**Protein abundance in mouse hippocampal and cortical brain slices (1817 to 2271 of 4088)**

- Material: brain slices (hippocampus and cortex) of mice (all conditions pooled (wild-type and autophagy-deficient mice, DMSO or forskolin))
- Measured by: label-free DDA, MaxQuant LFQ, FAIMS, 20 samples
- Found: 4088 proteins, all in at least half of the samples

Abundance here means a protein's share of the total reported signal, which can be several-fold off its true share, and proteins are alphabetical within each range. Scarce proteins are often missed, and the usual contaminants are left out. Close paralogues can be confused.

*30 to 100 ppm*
- 2900026A02Rik
- Abcb1a
- Abce1
- Abcf1
- Abhd11
- Abi2
- Acadsb
- Acan
- Acbd3
- Acin1
- Acot11
- Acox1
- Acsl3
- Acss1
- Actr10
- Acy1
- Adam10
- Adgrb1
- Adgrb3
- Adissp
- Ado
- Adprh
- Aftph
- Agap3
- Agpat1
- Ahi1
- Ahnak
- Ajm1
- Ak2
- Akap10
- Akt3
- Alyref
- Ampd2
- Ankrd34a
- Ano10
- Ap1s1
- Ap3m1
- Arcn1
- Arf6
- Arhgap23
- Arhgap39
- Arhgap5
- Arl3
- Armc1
- Armc6
- Arsb
- Arvcf
- Asah1
- Asns
- Aspscr1
- Atl3
- Atp1b3
- Atxn2
- Bcas3
- Bcat1
- Bcat2
- Bcl2l13
- Bcs1l
- Bltp3b
- Blvrb
- Brcc3
- C1qa
- C1qb
- C2cd5
- C3
- C4b
- Cacna2d2
- Cacnb1
- Cald1
- Camkk2
- Camsap1
- Camsap3
- Capn5
- Carmil2
- Cc2d1a
- Cdc42bpa
- Cdh11
- Cdip1
- Cdk14
- Cdv3
- Chd4
- Chgb
- Chid1
- Chordc1
- Chp1
- Ciapin1
- Cisd3
- Cnot1
- Cnpy2
- Coa7
- Col1a2
- Coq5
- Cox7b
- Cpne7
- Crat
- Crtc1
- Cryz
- Cspg5
- Cst3
- Cyld
- Daam1
- Dars2
- Dazap1
- Dguok
- Dhodh
- Dhrs4
- Diaph1
- Dis3l2
- Dnajc11
- Dnajc13
- Dnajc3
- Doc2a
- Dpp8
- Drg2
- Dusp3
- Dynlrb1
- Eci1
- Edc4
- Ehbp1
- Ehd1
- Eif2s1
- Eif3l
- Eif4g3
- Eif5b
- Elavl3
- Elmo1
- Elmo2
- Elmod1
- Elp1
- Elp2
- Emd
- Eml1
- Eml2
- Enah
- Endod1
- Enoph1
- Erc1
- Ergic1
- Erp29
- Ewsr1
- Exoc6b
- F3
- Fabp7
- Fah
- Fahd1
- Fam171b
- Fbl
- Fbll1
- Fbxo2
- Fdps
- Fen1
- Fhl2
- Flad1
- Fmnl1
- Fn1
- Fubp1
- Gaa
- Galk1
- Gatd1
- Gbe1
- Gcat
- Gcn1
- Gdpd1
- Gfm1
- Gfpt1
- Gga3
- Ggps1
- Gm45208
- Gmpr
- Gng10
- Gng5
- Gpc1
- Gripap1
- Grm7
- Gstz1
- Gucy1a1
- Gyg1
- H2bu2/H2bc26
- Habp4
- Hacd3
- Hcn1
- Hdac2
- Hdgfl3
- Hectd1
- Hecw2
- Heph
- Herc1
- Herc4
- Hid1
- Hmgcl
- Hmgcs1
- Hnmt
- Hnrnpab
- Hnrnph3
- Homer2
- Hsd17b11
- Hsdl2
- Hspa12b
- Iglon5
- Impdh2
- Inpp5j
- Irgq
- Iscu
- Itsn2
- Jakmip1
- Kars1
- Kcna4
- Kcnd3
- Kiaa1549
- Kif3a
- Kifbp
- Kpna4
- Lamtor3
- Lcmt1
- Lgals1
- Lgi2
- Lgi3
- Llgl1
- Lman2
- Lnpk
- Luc7l2
- Lypla1
- Magi2
- Map2k2
- Marcksl1
- Mark4
- Mast3
- Mccc2
- Mcts1
- Mesd
- Metap1
- Micu1
- Micu3
- Mlf2
- Mob4
- Mocs3
- Mon2
- Mpi
- Mrpl53
- Msra
- Msrb2
- Mtfr1l
- Mtnd1
- Mydgf
- Mylk
- Myo1d
- Nae1
- Nanp
- Nck1
- Ncoa5
- Ncs1
- Ndrg1
- Ndufaf1
- Ndufb1
- Ndufb5
- Necab2
- Nedd4l
- Nedd8
- Neo1
- Nfu1
- Nisch
- Nmral1
- Nol3
- Nop56
- Nop58
- Nrbp2
- Nrdc
- Nsdhl
- Nt5c2
- Nt5c3a
- Nucks1
- Nudt11/Nudt10
- Nup133
- Nup155
- Nup98
- Osbpl6
- Oxsr1
- Pank4
- Pcdh9
- Pcdhgc5
- Pck2
- Pcsk2
- Pdcd6
- Pde1a
- Pdk1
- Pdpr
- Pdxk
- Pex19
- Pfdn5
- Pfdn6
- Pgbd5
- Pgm3
- Pik3ca
- Pik3r1
- Pik3r4
- Pitpnb
- Plcg1
- Plcxd3
- Plxnb2
- Pmm1
- Pmpcb
- Pnpla8
- Pnpo
- Ppm1b
- Ppp1r2
- Ppp2r2c
- Ppp2r5d
- Ppp6r1
- Prepl
- Prex1
- Prickle2
- Prkaa1
- Prodh
- Prpsap2
- Prrt3
- Psmd4
- Psmd5
- Psmd8
- Pspc1
- Ptgr3
- Ptprn2
- Purg
- Q91V76, Ester hydrolase C11orf54 homolog
- Rab11fip2
- Rab12
- Rab15
- Rab23
- Rab24
- Rab33a
- Rab4a
- Rab5c
- Rabl6
- Rae1
- Ranbp9
- Rap1b
- Rars1
- Rbm25
- Rbm8a
- Rbmxl1
- Rdh14
- Reps1
- Reps2
- Rgs6
- Rhot2
- Rida
- Rims2
- Rmdn3
- Rnf14
- Robo2
- Rpl14
- Rpl9
- Rpn2
- Rps27
- Rptor
- Rragc
- Rras2
- Sbds
- Scn4b
- Scn8a
- Sdcbp
- Seh1l
- Sema7a
- Serpinb1a
- Setd7
- Sf3b2
- Sf3b3
- Sfxn1
- Sgsm1
- Sh3gl3
- Sh3glb1
- Sik3
- Slc25a23
- Slc32a1
- Slc44a1
- Slc6a17
- Slc7a8
- Slc9a1
- Slirp
- Slmap
- Smap2
- Snrnp40
- Snta1
- Snx3
- Snx4
- Spag9
- Spen
- Spr
- Srrt
- Srsf6
- Sst
- Stam
- Stk39
- Strip1
- Strn3
- Stt3b
- Stxbp6
- Sugt1
- Svop
- Synj2bp
- Tacc1
- Tbc1d9b
- Tbca
- Tbl2
- Tcerg1
- Tenm1
- Tial1
- Tiam2
- Timm13
- Timm29
- Timm9
- Tm9sf3
- Tmed2
- Tmod1
- Tmpo
- Tmx2
- Tpm4
- Tpp1
- Trappc10
- Trappc2l
- Trappc3
- Tsc1
- Tsc2
- Tsfm
- Tsg101
- Tsr2
- Tubg1
- U2surp
- Uba3
- Uba6
- Ubap2l
- Ube2z
- Ube3c
- Ubl4a
- Ubr1
- Ubxn1
- Usp31
- Vipas39
- Vps13d
- Vps16
- Vps26a
- Vps33a
- Vps33b
- Vps51
- Vps53
- Vta1
- Vwa8
- Wasf3
- Washc5
- Wdr26
- Wdr54
- Wdr77
- Zc2hc1a
- Zfr
- Zranb2
- Zyx